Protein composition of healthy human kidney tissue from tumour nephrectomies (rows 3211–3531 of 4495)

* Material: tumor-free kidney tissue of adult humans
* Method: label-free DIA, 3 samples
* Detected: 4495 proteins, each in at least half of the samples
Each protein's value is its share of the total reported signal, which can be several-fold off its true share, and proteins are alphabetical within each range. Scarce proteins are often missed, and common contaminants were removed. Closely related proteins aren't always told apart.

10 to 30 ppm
APOBEC1 complementation factor (A1CF) [Q9NQ94]; ABC-type organic anion transporter ABCA8 (ABCA8) [O94911]; ATP-binding cassette sub-family B member 10, mitochondrial (ABCB10) [Q9NRK6]; Abl interactor 1 (ABI1) [Q8IZP0]; Acyl-coenzyme A synthetase ACSM5, mitochondrial (ACSM5) [Q6NUN0]; Disintegrin and metalloproteinase domain-containing protein 17 (ADAM17) [P78536]; AarF domain-containing protein kinase 1 (ADCK1) [Q86TW2]; Activity-dependent neuroprotector homeobox protein (ADNP) [Q9H2P0]; Proteasomal ubiquitin receptor ADRM1 (ADRM1) [Q16186]; Arf-GAP domain and FG repeat-containing protein 2 (AGFG2) [O95081]; UDP-N-acetylglucosamine transferase subunit ALG14 (ALG14) [Q96F25]; AP-1 complex subunit mu-2 (AP1M2) [Q9Y6Q5]; Amyloid-beta precursor protein (APP) [P05067].
DCC-interacting protein 13-beta (APPL2) [Q8NEU8]; Serine/threonine-protein kinase A-Raf (ARAF) [P10398]; Brefeldin A-inhibited guanine nucleotide-exchange protein 1 (ARFGEF1) [Q9Y6D6]; Beta-arrestin-2 (ARRB2) [P32121]; Arginyl-tRNA--protein transferase 1 (ATE1) [O95260]; Autophagy-related protein 16-1 (ATG16L1) [Q676U5]; ATP synthase F(0) complex subunit f, mitochondrial (ATP5MF) [P56134]; Lipid droplet-regulating VLDL assembly factor AUP1 (AUP1) [Q9Y679]; Late secretory pathway protein AVL9 homolog (AVL9) [Q8NBF6]; Galactosylgalactosylxylosylprotein 3-beta-glucuronosyltransferase 3 (B3GAT3) [O94766]; Beta-1,3-glucosyltransferase (B3GLCT) [Q6Y288]; Protein BRICK1 (BRK1) [Q8WUW1]; Protein BUD31 homolog (BUD31) [P41223].
Protein Njmu-R1 (C17orf75) [Q9HAS0]; Guided entry of tail-anchored proteins factor CAMLG (CAMLG) [P49069]; Calmodulin-regulated spectrin-associated protein 3 (CAMSAP3) [Q9P1Y5]; Caspase recruitment domain-containing protein 19 (CARD19) [Q96LW7]; Caspase-4 (CASP4) [P49662]; Caspase-8 (CASP8) [Q14790]; Coiled-coil and C2 domain-containing protein 1A (CC2D1A) [Q6P1N0]; Coiled-coil domain-containing protein 127 (CCDC127) [Q96BQ5]; Coiled-coil domain-containing protein 50 (CCDC50) [Q8IVM0]; Endosialin (CD248) [Q9HCU0]; CD44 antigen (CD44) [P16070]; Cyclin-dependent kinase 6 (CDK6) [Q00534]; CDKN2A-interacting protein (CDKN2AIP) [Q9NXV6].
Chromosome alignment-maintaining phosphoprotein 1 (CHAMP1) [Q96JM3]; Charged multivesicular body protein 4c (CHMP4C) [Q96CF2]; Cysteine and histidine-rich domain-containing protein 1 (CHORDC1) [Q9UHD1]; Carbohydrate sulfotransferase 13 (CHST13) [Q8NET6]; Inhibitor of nuclear factor kappa-B kinase subunit alpha (CHUK) [O15111]; CLIP-associating protein 1 (CLASP1) [Q7Z460]; Metal transporter CNNM3 (CNNM3) [Q8NE01]; CCR4-NOT transcription complex subunit 2 (CNOT2) [Q9NZN8]; Contactin-1 (CNTN1) [Q12860]; Conserved oligomeric Golgi complex subunit 1 (COG1) [Q8WTW3]; Conserved oligomeric Golgi complex subunit 2 (COG2) [Q14746]; Conserved oligomeric Golgi complex subunit 6 (COG6) [Q9Y2V7]; COMM domain-containing protein 8 (COMMD8) [Q9NX08].
Ubiquinone biosynthesis O-methyltransferase, mitochondrial (COQ3) [Q9NZJ6]; Heme A synthase COX15 (COX15) [Q7KZN9]; Carboxypeptidase D (CPD) [O75976]; Cleavage and polyadenylation specificity factor subunit 3 (CPSF3) [Q9UKF6]; Peroxisomal carnitine O-octanoyltransferase (CROT) [Q9UKG9]; Cartilage-associated protein (CRTAP) [O75718]; Chondroitin sulfate proteoglycan 4 (CSPG4) [Q6UVK1]; Cleavage stimulation factor subunit 3 (CSTF3) [Q12996]; Carboxy-terminal domain RNA polymerase II polypeptide A small phosphatase 1 (CTDSP1) [Q9GZU7]; Protein CASP (CUX1) [Q13948]; Pre-mRNA-splicing factor CWC22 homolog (CWC22) [Q9HCG8]; NADH-cytochrome b5 reductase 2 (CYB5R2) [Q6BCY4]; NADPH oxidase 2 (CYBB) [P04839].
Steroid 17-alpha-hydroxylase/17,20 lyase (CYP17A1) [P05093]; Doublecortin domain-containing protein 2 (DCDC2) [Q9UHG0]; Deoxycytidylate deaminase (DCTD) [P32321]; ATP-dependent RNA helicase DDX24 (DDX24) [Q9GZR7]; Probable ATP-dependent RNA helicase DDX46 (DDX46) [Q7L014]; ATP-dependent RNA helicase DDX50 (DDX50) [Q9BQ39]; 7-dehydrocholesterol reductase (DHCR7) [Q9UBM7]; Exosome complex exonuclease RRP44 (DIS3) [Q9Y2L1]; DnaJ homolog subfamily C member 12 (DNAJC12) [Q9UKB3]; Dedicator of cytokinesis protein 7 (DOCK7) [Q96N67]; Probable rRNA-processing protein EBP2 (EBNA1BP2) [Q99848]; Enhancer of mRNA-decapping protein 3 (EDC3) [Q96F86]; Elongation factor-like GTPase 1 (EFL1) [Q7Z2Z2].
Eukaryotic translation initiation factor 3 subunit M (EIF3M) [Q7L2H7]; Eukaryotic translation initiation factor 4E type 2 (EIF4E2) [O60573]; Zinc phosphodiesterase ELAC protein 2 (ELAC2) [Q9BQ52]; Engulfment and cell motility protein 1 (ELMO1) [Q92556]; Band 4.1-like protein 5 (EPB41L5) [Q9HCM4]; Endoplasmic reticulum aminopeptidase 2 (ERAP2) [Q6P179]; Ergosterol biosynthetic protein 28 homolog (ERG28) [Q9UKR5]; Envoplakin (EVPL) [Q92817]; Exocyst complex component 6B (EXOC6B) [Q9Y2D4]; Exosome complex component RRP41 (EXOSC4) [Q9NPD3]; Exosome complex component RRP43 (EXOSC8) [Q96B26]; Protein FAM162B (FAM162B) [Q5T6X4]; Soluble lamin-associated protein of 75 kDa (FAM169A) [Q9Y6X4].
Protein FAM210A (FAM210A) [Q96ND0]; Protein FAM234A (FAM234A) [Q9H0X4]; F-box only protein 2 (FBXO2) [Q9UK22]; F-box only protein 21 (FBXO21) [O94952]; F-box/WD repeat-containing protein 9 (FBXW9) [Q5XUX1]; Flap endonuclease 1 (FEN1) [P39748]; Fermitin family homolog 1 (FERMT1) [Q9BQL6]; FH1/FH2 domain-containing protein 1 (FHOD1) [Q9Y613]; Peptidyl-prolyl cis-trans isomerase FKBP10 (FKBP10) [Q96AY3]; FLYWCH family member 2 (FLYWCH2) [Q96CP2]; FYVE and coiled-coil domain-containing protein 1 (FYCO1) [Q9BQS8]; Guanidinoacetate N-methyltransferase (GAMT) [Q14353]; Non-lysosomal glucosylceramidase (GBA2) [Q9HCG7].
Rab GDP dissociation inhibitor alpha (GDI1) [P31150]; Gem-associated protein 5 (GEMIN5) [Q8TEQ6]; Golgin subfamily A member 3 (GOLGA3) [Q08378]; Golgin subfamily A member 4 (GOLGA4) [Q13439]; Golgi integral membrane protein 4 (GOLIM4) [O00461]; Glycerol-3-phosphate acyltransferase 3 (GPAT3) [Q53EU6]; Glycogen synthase kinase-3 beta (GSK3B) [P49841]; Guanylate cyclase soluble subunit alpha-1 (GUCY1A1) [Q02108]; HBS1-like protein (HBS1L) [Q9Y450]; Histone deacetylase 2 (HDAC2) [Q92769]; HEAT repeat-containing protein 5B (HEATR5B) [Q9P2D3]; E3 ubiquitin-protein ligase HECTD3 (HECTD3) [Q5T447]; Porphobilinogen deaminase (HMBS) [P08397].
Iron-sulfur cluster co-chaperone protein HscB (HSCB) [Q8IWL3]; Putative hydroxypyruvate isomerase (HYI) [Q5T013]; Immunoglobulin superfamily member 11 (IGSF11) [Q5DX21]; Protein Red (IK) [Q13123]; Integrin-linked kinase-associated serine/threonine phosphatase 2C (ILKAP) [Q9H0C8]; Inositol polyphosphate-5-phosphatase A (INPP5A) [Q14642]; Integrator complex subunit 3 (INTS3) [Q68E01]; Integrin alpha-8 (ITGA8) [P53708]; Integrin alpha-M (ITGAM) [P11215]; Integrin beta-4 (ITGB4) [P16144]; Inositol 1,4,5-trisphosphate-gated calcium channel ITPR2 (ITPR2) [Q14571]; Protein IWS1 homolog (IWS1) [Q96ST2]; Iodotyrosine deiodinase 1 (IYD) [Q6PHW0].
Kelch domain-containing protein 7A (KLHDC7A) [Q5VTJ3]; Kynurenine--oxoglutarate transaminase 1 (KYAT1) [Q16773]; Neural cell adhesion molecule L1 (L1CAM) [P32004]; La-related protein 4B (LARP4B) [Q92615]; LETM1 domain-containing protein 1 (LETMD1) [Q6P1Q0]; Lysosomal acid lipase/cholesteryl ester hydrolase (LIPA) [P38571]; Latent-transforming growth factor beta-binding protein 1 (LTBP1) [Q14766]; Alpha-mannosidase 2 (MAN2A1) [Q16706]; Methyl-CpG-binding domain protein 1 (MBD1) [Q9UIS9]; Methyl-CpG-binding domain protein 2 (MBD2) [Q9UBB5]; Protein MEMO1 (MEMO1) [Q9Y316]; Mitofusin-1 (MFN1) [Q8IWA4]; Major facilitator superfamily domain-containing protein 10 (MFSD10) [Q14728].
Microsomal glutathione S-transferase 2 (MGST2) [Q99735]; Uroporphyrinogen-III synthase (Mgu) [P10746]; GATOR2 complex protein MIOS (MIOS) [Q9NXC5]; Large ribosomal subunit protein mL46 (MRPL46) [Q9H2W6]; Small ribosomal subunit protein uS7m (MRPS7) [Q9Y2R9]; Methionine-R-sulfoxide reductase B2, mitochondrial (MSRB2) [Q9Y3D2]; Translation initiation factor IF-2, mitochondrial (MTIF2) [P46199]; Peptide chain release factor 1, mitochondrial (MTRF1) [O75570]; Myb-binding protein 1A (MYBBP1A) [Q9BQG0]; Myeloid differentiation primary response protein MyD88 (MYD88) [Q99836]; Unconventional myosin-VIIa (MYO7A) [Q13402]; N-acyl-phosphatidylethanolamine-hydrolyzing phospholipase D (NAPEPLD) [Q6IQ20]; Arylamine N-acetyltransferase 1 (NAT1) [P18440].
RNA cytidine acetyltransferase (NAT10) [Q9H0A0]; Cytoplasmic protein NCK2 (NCK2) [O43639]; Complex I intermediate-associated protein 30, mitochondrial (NDUFAF1) [Q9Y375]; Ribosome quality control complex subunit NEMF (NEMF) [O60524]; Neurofascin (NFASC) [O94856]; Transcriptional repressor NF-X1 (NFX1) [Q12986]; NHS-like protein 3 (NHSL3) [Q9P206]; Nucleoside diphosphate kinase 6 (NME6) [O75414]; 28S rRNA (cytosine(4447)-C(5))-methyltransferase (NOP2) [P46087]; Probable aminopeptidase NPEPL1 (NPEPL1) [Q8NDH3]; Nephrin (NPHS1) [O60500]; Nephronectin (NPNT) [Q6UXI9]; Neuroplastin (NPTN) [Q9Y639].
Nucleobindin-2 (NUCB2) [P80303]; Nucleoporin Nup37 (NUP37) [Q8NFH4]; Nuclear pore complex protein Nup50 (NUP50) [Q9UKX7]; Nucleoporin p58/p45 (NUP58) [Q9BVL2]; Nuclear pore glycoprotein p62 (NUP62) [P37198]; Nuclear pore complex protein Nup88 (NUP88) [Q99567]; Nuclear RNA export factor 1 (NXF1) [Q9UBU9]; 2'-5'-oligoadenylate synthase 3 (OAS3) [Q9Y6K5]; Occludin (OCLN) [Q16625]; Inositol polyphosphate 5-phosphatase OCRL (OCRL) [Q01968]; Oxysterol-binding protein-related protein 10 (OSBPL10) [Q9BXB5]; 4'-phosphopantetheine phosphatase (PANK4) [Q9NVE7]; Poly(A) polymerase alpha (PAPOLA) [P51003].
Partitioning defective 6 homolog beta (PARD6B) [Q9BYG5]; Protein mono-ADP-ribosyltransferase PARP10 (PARP10) [Q53GL7]; Probable proline--tRNA ligase, mitochondrial (PARS2) [Q7L3T8]; Pre-B-cell leukemia transcription factor-interacting protein 1 (PBXIP1) [Q96AQ6]; mRNA (2'-O-methyladenosine-N(6)-)-methyltransferase (PCIF1) [Q9H4Z3]; PDZ and LIM domain protein 4 (PDLIM4) [P50479]; Pescadillo homolog (PES1) [O00541]; Peroxisomal ATPase PEX1 (PEX1) [O43933]; Peroxisomal membrane protein PEX16 (PEX16) [Q9Y5Y5]; Glucose 1,6-bisphosphate synthase (PGM2L1) [Q6PCE3]; Phosphorylase b kinase regulatory subunit alpha, liver isoform (PHKA2) [P46019]; Phosphorylase b kinase regulatory subunit beta (PHKB) [Q93100]; GPI ethanolamine phosphate transferase 3, catalytic subunit (PIGO) [Q8TEQ8].
Membrane-associated phosphatidylinositol transfer protein 1 (PITPNM1) [O00562]; Serine/threonine-protein kinase N1 (PKN1) [Q16512]; Protein O-glucosyltransferase 3 (POGLUT3) [Q7Z4H8]; Polymerase delta-interacting protein 3 (POLDIP3) [Q9BY77]; DNA polymerase subunit gamma-1 (POLG) [P54098]; Liprin-alpha-1 (PPFIA1) [Q13136]; Protein phosphatase 1H (PPM1H) [Q9ULR3]; Protein phosphatase Mn(2+)-dependent 1K (PPM1K) [Q8N3J5]; Serine/threonine-protein phosphatase 2A 56 kDa regulatory subunit alpha isoform (PPP2R5A) [Q15172]; Serine/threonine-protein phosphatase 2A 56 kDa regulatory subunit epsilon isoform (PPP2R5E) [Q16537]; Protein phosphatase 3 catalytic subunit alpha (PPP3CA) [Q08209]; Serine/threonine-protein phosphatase 4 catalytic subunit (PPP4C) [P60510]; cAMP-dependent protein kinase catalytic subunit beta (PRKACB) [P22694].
U4/U6 small nuclear ribonucleoprotein Prp4 (PRPF4) [O43172]; Pre-mRNA-processing factor 40 homolog A (PRPF40A) [O75400]; Prostaglandin G/H synthase 1 (PTGS1) [P23219]; Receptor-type tyrosine-protein phosphatase eta (PTPRJ) [Q12913]; Peptidyl-tRNA hydrolase 2, mitochondrial (PTRH2) [Q9Y3E5]; Pumilio homolog 2 (PUM2) [Q8TB72]; Glycogen phosphorylase, muscle form (PYGM) [P11217]; Sulfhydryl oxidase 1 (QSOX1) [O00391]; Queuine tRNA-ribosyltransferase accessory subunit 2 (QTRT2) [Q9H974]; Rab11 family-interacting protein 1 (RAB11FIP1) [Q6WKZ4]; Ras-related protein Rab-27A (RAB27A) [P51159]; Rab3 GTPase-activating protein catalytic subunit (RAB3GAP1) [Q15042]; Rab GTPase-binding effector protein 1 (RABEP1) [Q15276].
Rab GTPase-activating protein 1-like (RABGAP1L) [Q5R372]; Rab5 GDP/GTP exchange factor (RABGEF1) [Q9UJ41]; Probable arginine--tRNA ligase, mitochondrial (RARS2) [Q5T160]; RNA-binding protein 10 (RBM10) [P98175]; Splicing factor 45 (RBM17) [Q96I25]; RNA binding motif protein, X-linked-like-1 (RBMXL1) [Q96E39]; Rabenosyn-5 (RBSN) [Q9H1K0]; Reticulocalbin-2 (RCN2) [Q14257]; Renin (REN) [P00797]; RalBP1-associated Eps domain-containing protein 1 (REPS1) [Q96D71]; Man(5)GlcNAc(2)-PP-dolichol translocation protein RFT1 (RFT1) [Q96AA3]; Rhomboid domain-containing protein 2 (RHBDD2) [Q6NTF9]; Rhophilin-2 (RHPN2) [Q8IUC4].
Rab-interacting lysosomal protein (RILP) [Q96NA2]; E3 ubiquitin-protein ligase RING1 (RING1) [Q06587]; Receptor-interacting serine/threonine-protein kinase 1 (RIPK1) [Q13546]; E3 ubiquitin-protein ligase RNF14 (RNF14) [Q9UBS8]; Replication protein A 14 kDa subunit (RPA3) [P35244]; Ribose-5-phosphate isomerase (RPIA) [P49247]; Large ribosomal subunit protein eL18 (RPL18) [Q07020]; Ribosomal RNA processing protein 1 homolog A (RRP1) [P56182]; Protein RUFY3 (RUFY3) [Q7L099]; Serum amyloid A-1 protein (SAA1) [P0DJI8]; U4/U6.U5 tri-snRNP-associated protein 1 (SART1) [O43290]; Protein SCAF11 (SCAF11) [Q99590]; 45 kDa calcium-binding protein (SDF4) [Q9BRK5].
Protein sel-1 homolog 1 (SEL1L) [Q9UBV2]; Semaphorin-4B (SEMA4B) [Q9NPR2]; Protein Z-dependent protease inhibitor (SERPINA10) [Q9UK55]; Splicing factor 3B subunit 5 (SF3B5) [Q9BWJ5]; SH3 domain-containing protein 19 (SH3D19) [Q5HYK7]; NAD-dependent protein deacetylase sirtuin-2 (SIRT2) [Q8IXJ6]; Solute carrier family 12 member 3 (SLC12A3) [P55017]; Solute carrier family 12 member 9 (SLC12A9) [Q9BXP2]; Monocarboxylate transporter 2 (SLC16A7) [O60669]; Solute carrier family 22 member 11 (SLC22A11) [Q9NSA0]; Mitochondrial ornithine transporter 1 (SLC25A15) [Q9Y619]; Long-chain fatty acid transport protein 3 (SLC27A3) [Q5K4L6]; Long-chain fatty acid transport protein 4 (SLC27A4) [Q6P1M0].
Solute carrier family 35 member F6 (SLC35F6) [Q8N357]; Solute carrier family 66 member 2 (SLC66A2) [Q8N2U9]; Stromal membrane-associated protein 2 (SMAP2) [Q8WU79]; SWI/SNF-related matrix-associated actin-dependent regulator of chromatin subfamily D member 2 (SMARCD2) [Q92925]; Small nuclear ribonucleoprotein Sm D2 (SNRPD2) [P62316]; Sorting nexin-15 (SNX15) [Q9NRS6]; Sorting nexin-7 (SNX7) [Q9UNH6]; Nuclear autoantigen Sp-100 (SP100) [P23497]; Spatacsin (SPG11) [Q96JI7]; Sequestosome-1 (SQSTM1) [Q13501]; Serine/arginine-rich splicing factor 5 (SRSF5) [Q13243]; Double-stranded RNA-binding protein Staufen homolog 1 (STAU1) [O95793]; Metalloreductase STEAP4 (STEAP4) [Q687X5].
Receptor for retinol uptake STRA6 (STRA6) [Q9BX79]; Striatin-4 (STRN4) [Q9NRL3]; SURP and G-patch domain-containing protein 2 (SUGP2) [Q8IX01]; Antigen peptide transporter 2 (TAP2) [Q03519]; TBC1 domain family member 23 (TBC1D23) [Q9NUY8]; TBC1 domain family member 5 (TBC1D5) [Q92609]; Tubulin-specific chaperone E (TBCE) [Q15813]; Serine/threonine-protein kinase TBK1 (TBK1) [Q9UHD2]; F-box-like/WD repeat-containing protein TBL1XR1 (TBL1XR1) [Q9BZK7]; Transducin beta-like protein 2 (TBL2) [Q9Y4P3]; Transferrin receptor protein 1 (TFRC) [P02786]; Transforming growth factor beta-1 proprotein (TGFB1) [P01137]; THO complex subunit 5 (THOC5) [Q13769].
Transmembrane protein 143 (TMEM143) [Q96AN5]; Transmembrane protein 214 (TMEM214) [Q6NUQ4]; Transmembrane protein 263 (TMEM263) [Q8WUH6]; Tumor necrosis factor alpha-induced protein 2 (TNFAIP2) [Q03169]; Tumor necrosis factor alpha-induced protein 8 (TNFAIP8) [O95379]; Tumor necrosis factor ligand superfamily member 13 (TNFSF13) [O75888]; Mitochondrial import receptor subunit TOM40B (TOMM40L) [Q969M1]; TP53-binding protein 1 (TP53BP1) [Q12888]; Tumor protein p63-regulated gene 1-like protein (TPRG1L) [Q5T0D9]; Trafficking protein particle complex subunit 10 (TRAPPC10) [P48553]; Trafficking protein particle complex subunit 12 (TRAPPC12) [Q8WVT3]; Trafficking protein particle complex subunit 6B (TRAPPC6B) [Q86SZ2]; Tripartite motif-containing protein 3 (TRIM3) [O75382].
Tetratricopeptide repeat protein 1 (TTC1) [Q99614]; Tubulin beta-6 chain (TUBB6) [Q9BUF5]; Protein unc-13 homolog B (UNC13B) [O14795]; Ubiquitin carboxyl-terminal hydrolase 4 (USP4) [Q13107]; Vasorin (VASN) [Q6EMK4]; Guanine nucleotide exchange factor VAV2 (VAV2) [P52735]; Vacuolar protein sorting-associated protein 33B (VPS33B) [Q9H267]; Vam6/Vps39-like protein (VPS39) [Q96JC1]; Syndetin (VPS50) [Q96JG6]; Vacuolar protein sorting-associated protein 8 homolog (VPS8) [Q8N3P4]; von Willebrand factor (VWF) [P04275]; WD repeat-containing protein 18 (WDR18) [Q9BV38]; WD repeat-containing protein 44 (WDR44) [Q5JSH3].
WD repeat-containing protein 48 (WDR48) [Q8TAF3]; Wolframin (WFS1) [O76024]; ATPase WRNIP1 (WRNIP1) [Q96S55]; Protein YIF1B (YIF1B) [Q5BJH7]; Protein YIPF3 (YIPF3) [Q9GZM5]; 3'-5' RNA helicase YTHDC2 (YTHDC2) [Q9H6S0]; Zinc finger CCCH domain-containing protein 18 (ZC3H18) [Q86VM9]; Zinc finger protein 638 (ZNF638) [Q14966]; Centromere/kinetochore protein zw10 homolog (ZW10) [O43264].